GLYMA_04G226900 Large ribosomal subunit protein uL6 alpha-beta domain-containing protein in Glycine max

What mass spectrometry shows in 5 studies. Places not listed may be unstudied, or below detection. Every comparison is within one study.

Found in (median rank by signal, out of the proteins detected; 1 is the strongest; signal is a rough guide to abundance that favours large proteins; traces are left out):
• root [rank 210 of 5500 (1 study)]
• radicle [rank 300 of 3100 (1 study)]
• miso (microbial community with Glycine max) [rank 190 of 1200 (1 study)]
• leaf [rank 590 of 4500 (2 studies, 310 to 870)]
• tofu [rank 380 of 1300 (1 study)]
• tempeh (microbial community with Glycine max) [rank 510 of 1100 (1 study)]

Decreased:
• low phosphate vs high phosphate — first trifoliate leaves of soybean (Williams 82) seedlings grown hydroponically — 2-fold (n=3)